**UPF1, UPF1 RNA helicase and ATPase, Sus scrofa**

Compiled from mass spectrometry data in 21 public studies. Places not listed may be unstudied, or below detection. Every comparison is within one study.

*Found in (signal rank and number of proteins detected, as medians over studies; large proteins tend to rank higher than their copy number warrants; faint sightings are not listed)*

- granulosa cells | no. 330 of 3100 (1 study)
- anterior pituitary cells | no. 570 of 6400 (1 study)
- IPEC-J2 cells (Sus scrofa with Salmonella enterica) | no. 340 of 2100 (1 study)
- IPEC-J2 cells | no. 350 of 2000 (1 study)
- pituitary gland | no. 680 of 6400 (1 study)
- endometrium | no. 930 of 5100 (1 study)
- pancreatic ductal organoids | no. 1400 of 8300 (1 study)
- duodenum | no. 930 of 3500 (1 study)
- stomach fundus | no. 790 of 2400 (1 study)
- lung lower lobe | no. 930 of 3200 (1 study)
- airway leukocytes | no. 820 of 2400 (1 study)
- lung upper lobe | no. 950 of 2900 (1 study)
- liver | no. 1400 of 5600 (1 study)
- pancreas | no. 1500 of 6500 (2 studies)
- cerebral cortex | no. 1300 of 4600 (1 study)
- kidney | no. 1100 of 3300 (1 study)
- breast | no. 920 of 2200 (1 study)
- cecum | no. 1200 of 3500 (1 study)
- lung | no. 1300 of 4200 (2 studies, 940 to 1700)
- stomach pylorus | no. 1100 of 3000 (1 study)
- lung | no. 1100 of 2800 (2 studies, 440 to 1700)
- distal colon | no. 1200 of 3200 (1 study)
- caudate nucleus | no. 1500 of 5100 (1 study)
- ileum | no. 1400 of 3300 (1 study)
- proximal colon | no. 1600 of 3500 (1 study)
- jejunum | no. 1600 of 3500 (1 study)
- artery | no. 1200 of 2100 (1 study)
- longissimus dorsi muscle | no. 1900 of 5100 (1 study)
- skeletal muscle | no. 2000 of 3000 (1 study)

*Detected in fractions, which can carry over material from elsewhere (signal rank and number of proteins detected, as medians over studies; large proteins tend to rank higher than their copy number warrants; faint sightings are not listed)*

- heart, extracellular matrix | no. 83 of 530 (1 study)